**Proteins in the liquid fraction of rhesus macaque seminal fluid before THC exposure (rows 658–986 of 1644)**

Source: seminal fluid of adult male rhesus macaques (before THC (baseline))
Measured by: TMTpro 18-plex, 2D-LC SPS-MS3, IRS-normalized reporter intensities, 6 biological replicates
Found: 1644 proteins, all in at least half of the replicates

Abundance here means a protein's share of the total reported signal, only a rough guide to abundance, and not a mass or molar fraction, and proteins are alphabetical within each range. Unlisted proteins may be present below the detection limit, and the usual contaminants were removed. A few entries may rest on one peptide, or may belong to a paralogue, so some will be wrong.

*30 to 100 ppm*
symbol	name
A0A1D5QXT5	FUN14 domain-containing protein 2
A0A5F8ABM3	Ig-like domain-containing protein
A0A5F8AFE9	UPAR/Ly6 domain-containing protein
A0A5F8AJW9	Leucine-rich repeat-containing protein 37 N-terminal domain-containing protein
A0A5F8APD5	Ig-like domain-containing protein
A0A5F8AUP2	Ig-like domain-containing protein
ABCB5	ATP binding cassette subfamily B member 5
ACTN1	Actinin alpha 1
ACTR2	Actin-related protein 2 isoform a
ADAMTS8	ADAM metallopeptidase with thrombospondin type 1 motif 8
ADGRG1	Adhesion G-protein coupled receptor G1
ANOS1	Anosmin 1
ANXA1	Annexin
ANXA11	Annexin
ARF1	Uncharacterized protein
ARPC2	Actin-related protein 2/3 complex subunit 2
ARSA	Arylsulfatase A
ATP5F1B	ATP synthase subunit beta
ATP6AP2	ATPase H(+)-transporting lysosomal accessory protein 2
AVIL	Advillin
B3GALNT1	Hexosyltransferase
BACE2	Beta-secretase 2
BPGM	Phosphoglycerate mutase
BPNT1	3'(2'),5'-bisphosphate nucleotidase 1
C1QTNF1	C1q and TNF related 1
C20H16orf89	Chromosome 20 C16orf89 homolog
CACYBP	Calcyclin-binding protein
CAPZA1	F-actin-capping protein subunit alpha
CBR1	Carbonyl reductase (NADPH)
CCT6A	T-complex protein 1 subunit zeta isoform a
CD151	CD151 antigen
CLMN	Calmin
COX16	Cytochrome c oxidase assembly protein COX16 homolog, mitochondrial
CTSO	Cathepsin O
DCN	Decorin
DCTN2	Dynactin subunit 2
DDAH1	Dimethylargininase
DEFB132	Beta-defensin
DLD	Dihydrolipoyl dehydrogenase
DNAJA2	DnaJ homolog subfamily A member 2
DSTN	Actin-depolymerizing factor
EGF	Pro-epidermal growth factor
EHD4	EH domain containing 4
ERAP1	Aminopeptidase
F6ZD87	Interferon-induced transmembrane protein 3
F7DC57	ATP binding cassette subfamily A member 15
FASN	Fatty acid synthase
FBLN1	Fibulin-1
FGG	Fibrinogen gamma chain
FSTL1	Follistatin like 1
FTL	Ferritin
GALNS	Chondroitinsulfatase
GLRX3	Thioredoxin domain-containing protein
GNB1	G protein subunit beta 1
GNPDA1	Glucosamine-6-phosphate isomerase
GP2	Glycoprotein 2
GPX6	Glutathione peroxidase
GRHPR	Glyoxylate reductase/hydroxypyruvate reductase
H2AC12	Histone H2A
HINT1	Histidine triad nucleotide-binding protein 1
HINT3	Histidine triad nucleotide binding protein 3
HPN	Hepsin
HSPA13	Heat shock 70 kDa protein 13
HSPB1	Heat shock 27 kDa protein
HSPH1	Heat shock 110 kDa protein
IDI1	Isopentenyl-diphosphate Delta-isomerase
IGLV11-55	Immunoglobulin lambda variable 11-55 (non-functional)
IGLV3-27	Immunoglobulin lambda variable 3-27
IQGAP1	IQ motif containing GTPase activating protein 1
KLK1	Kallikrein 1
LAMP1	Lysosomal associated membrane protein 1
LIFR	LIF receptor subunit alpha
LIPA	Lipase
LOC100425407	N-acyl-L-amino-acid amidohydrolase
LOC107000597	Ig-like domain-containing protein
LOC114675333	von Willebrand factor A domain containing 1
LOC115945175	Histone H4
LOC717142	Aminotran_1_2 domain-containing protein
LOC722294	Uncharacterized protein
LOC723314	Uncharacterized protein
LRCOL1	Leucine rich colipase like 1
LSR	Lipolysis stimulated lipoprotein receptor
LZTFL1	Leucine zipper transcription factor-like protein 1
MANF	Uncharacterized protein
MGAT5	Alpha-1,6-mannosyl-glycoprotein 6-beta-N-acetylglucosaminyltransferase
MPO	Myeloperoxidase
MSN	Moesin
NAAA	Ceramidase
NADSYN1	Glutamine-dependent NAD(+) synthetase
NANS	AFP-like domain-containing protein
NME8	NME/NM23 family member 8
NPEPL1	CYTOSOL_AP domain-containing protein
NQO2	N-ribosyldihydronicotinamide:quinone reductase 2
NRDC	Nardilysin convertase
NUCB1	Nucleobindin-1
NUDC	Nuclear distribution protein C homolog
NUDT15	Nudix hydrolase domain-containing protein
NUTF2	Nuclear transport factor 2
OSBP2	Oxysterol-binding protein
PAPPA	Pappalysin 1
PCBD1	4a-hydroxytetrahydrobiopterin dehydratase
PCYT2	CTP:phosphoethanolamine cytidylyltransferase
PGLYRP2	Peptidoglycan recognition protein 2
PI3	WAP domain-containing protein
PINLYP	Uncharacterized protein
PLD3	Phospholipase D family member 3
PODXL	Podocalyxin
PPA2	Inorganic diphosphatase
PPID	Peptidyl-prolyl cis-trans isomerase D
PPP3CC	Serine/threonine-protein phosphatase
PRNP	Major prion protein
PRPS1L1	Ribose-phosphate diphosphokinase
PRSS45P	Peptidase S1 domain-containing protein
PSCA	Prostate stem cell antigen
PSMA7	Proteasome subunit alpha type
PSMA8	Proteasome subunit alpha type
PSMC2	26S proteasome AAA-ATPase subunit RPT1
PSMC5	26S protease regulatory subunit 8 isoform 1
PSMD14	26S proteasome regulatory subunit RPN11
PSMD6	26S proteasome non-ATPase regulatory subunit 6
PTGR2	15-oxoprostaglandin 13-reductase
PUDP	Uncharacterized protein
RAB14	Ras-related protein Rab-14
RALA	Small monomeric GTPase
RAP1B	Ras-related protein Rap-1b
RDX	Radixin
RHOA	Ras homolog family member A
S100A9	Protein S100
SDCBP	Syndecan binding protein
SEMA4D	Semaphorin 4D
SEMA6A	Semaphorin 6A
SERPINB1	Serpin family B member 1
SH3BGRL	SH3 domain-binding glutamic acid-rich-like protein
SLC16A7	Monocarboxylate transporter 2
SLC2A5	Fructose transporter
SLIT2	Slit guidance ligand 2
SORL1	Low-density lipoprotein receptor relative with 11 ligand-binding repeats
SPATA33	Spermatogenesis associated 33
SRPRA	SRP receptor subunit alpha
SRPX	Uncharacterized protein
STIP1	Hsc70/Hsp90-organizing protein
TIMP2	Metalloproteinase inhibitor 2
TSNAX	Translin-associated protein X
TUBB4A	Tubulin beta chain
UBA6	Ubiquitin-like modifier-activating enzyme 6
UBE2M	NEDD8-conjugating enzyme Ubc12
UBE2N	UBC core domain-containing protein
USP14	Ubiquitin carboxyl-terminal hydrolase
USP7	Ubiquitin carboxyl-terminal hydrolase 7
WFDC11	Uncharacterized protein
XXYLT1	Xyloside xylosyltransferase 1

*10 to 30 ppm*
id	name
A0A0B4J1D2	Ig-like domain-containing protein
A0A1D5QRB6	Ig-like domain-containing protein
A0A1D5R7D7	Ig-like domain-containing protein
A0A1D5R940	Ig-like domain-containing protein
A0A5F7ZGG3	Ig-like domain-containing protein
A0A5F7ZIK9	Ig-like domain-containing protein
A0A5F7ZL98	Ig-like domain-containing protein
A0A5F7ZWI2	Ig-like domain-containing protein
A0A5F7ZXR4	M20_dimer domain-containing protein
A0A5F8A387	Ig-like domain-containing protein
A0A5F8A603	Uncharacterized protein
A0A5F8ADE3	Ig-like domain-containing protein
A0A5F8AR55	ABC transporter domain-containing protein
ACP5	Tartrate-resistant acid phosphatase type 5
ACTR3	Actin-like protein 3
ADAM1	A disintegrin and metalloproteinase domain 1
ADAM18	ADAM metallopeptidase domain 18
ADGRE5	Adhesion G protein-coupled receptor E5
AGR3	Anterior gradient 3, protein disulphide isomerase family member
ALDH7A1	Aldehyde dehydrogenase (NAD(+))
ANXA7	Annexin
AP2A2	AP-2 complex subunit alpha
APIP	Methylthioribulose-1-phosphate dehydratase
APOA4	Apolipoprotein A4
ARG1	Arginase
ARSG	Sulfatase domain-containing protein
ATP1A2	Sodium/potassium-transporting ATPase subunit alpha
ATP5IF1	ATP synthase F1 subunit epsilon
ATP6AP1	ATPase H+ transporting accessory protein 1
BAIAP2	Brain-specific angiogenesis inhibitor 1-associated protein 2
C5	Complement C5
C6	Complement component C6
CAPZA2	F-actin-capping protein subunit alpha
CAST	Calpain inhibitor
CFD	Adipsin
CFHR5	Uncharacterized protein
CMPK1	UMP-CMP kinase
COL4A1	Collagen type IV alpha 1 chain
COL6A2	Collagen type VI alpha 2 chain
CRIP1	Cysteine-rich protein 1
CSNK1G2	Non-specific serine/threonine protein kinase
CST11	Cystatin 11
CTSF	Cathepsin F
CUTA	CutA divalent cation tolerance homolog
CYB5R2	NADH-cytochrome b5 reductase
CYRIB	CYFIP related Rac1 interactor B
DCUN1D1	DCN1-like protein
DECR1	2,4-dienoyl-CoA reductase 1
DEFB108B	Beta-defensin
DNASE1	Deoxyribonuclease
DSG2	Desmoglein 2
ECHDC1	Enoyl-CoA hydratase domain-containing protein 1 isoform 5
ECI1	Enoyl-CoA delta isomerase 1
EIF4A2	RNA helicase
EIF5A	eIF-5a domain-containing protein
ETF1	Eukaryotic peptide chain release factor subunit 1
ETFA	Electron transfer flavoprotein subunit alpha
ETFB	Electron transfer flavoprotein subunit beta
EXT1	Exostosin-1
EXT2	Exostosin glycosyltransferase 2
F7DF92	Ig-like domain-containing protein
F7GMK5	Ig-like domain-containing protein
F7HD17	Ig-like domain-containing protein
FKBP2	Peptidylprolyl isomerase
FUNDC2	FUN14 domain-containing protein 2
FUT8	Alpha-(1,6)-fucosyltransferase
GAS6	Growth arrest specific 6
GATD3A	Glutamine amidotransferase class 1 domain containing 3
GCLC	Glutamate--cysteine ligase
GGCT	Gamma-glutamylcyclotransferase
GLB1L	Beta-galactosidase-1-like protein
GMPR2	GMP reductase
GNB2	G protein subunit beta 2
GPRC5C	G protein-coupled receptor class C group 5 member C
GPX4	Glutathione peroxidase
H9H2S9	Ig-like domain-containing protein
H9H5J9	IGBP1 family member C
HGFAC	HGF activator
HSPD1	60 kDa chaperonin
IDE	Insulin degrading enzyme
IGHV3-49	Immunoglobulin heavy variable 3-49
IGKV4-1	Immunoglobulin kappa variable 4-1
IGLV7-43	Immunoglobulin lambda variable 7-43
KIT	Mast/stem cell growth factor receptor
KREMEN1	Kremen protein
LOC100429145	Contactin-associated protein-like 4
LOC114670057	CUB domain-containing protein
LOC699053	Ferritin
LOC701315	SERPIN domain-containing protein
LOC702046	SERPIN domain-containing protein
LOC704104	Histone domain-containing protein
LOC714514	Complement C3
LOC717946	Nudix hydrolase 16
LRPAP1	LDL receptor related protein associated protein 1
LY6K	Lymphocyte antigen 6 family member K
MAGEA4	MAGE domain-containing protein
MAN1A1	alpha-1,2-Mannosidase
ME1	Malic enzyme
MIA3	MIA SH3 domain ER export factor 3
MMEL1	Membrane metalloendopeptidase like 1
MUC15	Mucin 15, cell surface associated
MVD	Diphosphomevalonate decarboxylase
NAXD	ATP-dependent (S)-NAD(P)H-hydrate dehydratase
NEO1	Neogenin 1
NFAT5	Nuclear factor of activated T cells 5
NIT1	Nitrilase 1
NRCAM	Neuronal cell adhesion molecule
NT5C	5'(3')-deoxyribonucleotidase, cytosolic type
OLFM4	Olfactomedin 4
OXSR1	Non-specific serine/threonine protein kinase
PAICS	Multifunctional protein ADE2
PDIA6	Protein disulfide-isomerase A6
PEPD	Peptidase D
PFKL	ATP-dependent 6-phosphofructokinase
PGA	Pepsin A
PLA2G4D	Phospholipase A2
PLXNB2	Plexin B2
PPEF1	Serine/threonine-protein phosphatase with EF-hands
PPP1CC	Serine/threonine-protein phosphatase
PRMT5	Protein arginine N-methyltransferase 5
PROM1	Prominin 1
PRUNE1	Protein prune homolog
PSMC4	26S proteasome AAA-ATPase subunit RPT3
PSMD12	Proteasome 26S subunit, non-ATPase 12
PSMD4	26S proteasome non-ATPase regulatory subunit 4
PSMD5	26S proteasome non-ATPase regulatory subunit 5
PSMD8	CSN8_PSD8_EIF3K domain-containing protein
PTN	Pleiotrophin
PTPRF	Protein-tyrosine-phosphatase
PTPRJ	Protein-tyrosine-phosphatase
PTPRS	Protein-tyrosine-phosphatase
PVR	Uncharacterized protein
RAB1A	Uncharacterized protein
RALB	Small monomeric GTPase
RAP1A	RAP1A, member of RAS oncogene family
RARS1	Arginine--tRNA ligase, cytoplasmic
RNF213	Ring finger protein 213
SARS1	Seryl-tRNA synthetase
SENP8	SUMO peptidase family member, NEDD8 specific
SERPIND1	Heparin cofactor 2
SIRPA	Ig-like domain-containing protein
SLC15A2	Proton-dependent dipeptide transporter PEPT2
SLC31A1	Copper transport protein
SLC38A10	Solute carrier family 38 member 10
SLC5A1	Solute carrier family 5 member 1
SLC9A3R1	Ezrin-radixin-moesin-binding phosphoprotein 50
SMPDL3A	Acid sphingomyelinase-like phosphodiesterase
SOSTDC1	Sclerostin domain containing 1
SPACA1	Sperm acrosome associated 1
SPACA4	UPAR/Ly6 domain-containing protein
SPINT2	Hepatocyte growth factor activator inhibitor type 2
SPR	Sepiapterin reductase
STX3	t-SNARE coiled-coil homology domain-containing protein
SUGT1	Uncharacterized protein
TAGLN2	Transgelin
TBCA	Tubulin-specific chaperone A
TCTN3	Tectonic family member 3
THOP1	Thimet oligopeptidase 1
TINF2	Ubiquitin-like protein NEDD8
TMPRSS12	Transmembrane protease serine 12
TPT1	TCTP domain-containing protein
TSG101	ESCRT-I complex subunit TSG101
TSPAN1	Tetraspanin
TSPAN16	Tetraspanin
TUBA1B	Tubulin alpha chain
TUBA8	Tubulin alpha chain
TXNDC17	Thioredoxin domain-containing protein 17
UBA3	NEDD8-activating enzyme E1 catalytic subunit
UGDH	UDP-glucose 6-dehydrogenase
UGGT1	UDP-glucose glycoprotein glucosyltransferase 1
USP5	Ubiquitin carboxyl-terminal hydrolase
VIM	Vimentin
VMO1	Vitelline membrane outer layer 1 homolog
VPS13A	Vacuolar protein sorting 13 homolog A
VSIR	Platelet receptor Gi24
VWA5A	von Willebrand factor A domain containing 5A
YWHAB	Tyrosine 3-monooxygenase/tryptophan 5-monooxygenase activation protein beta
YWHAQ	14-3-3 protein theta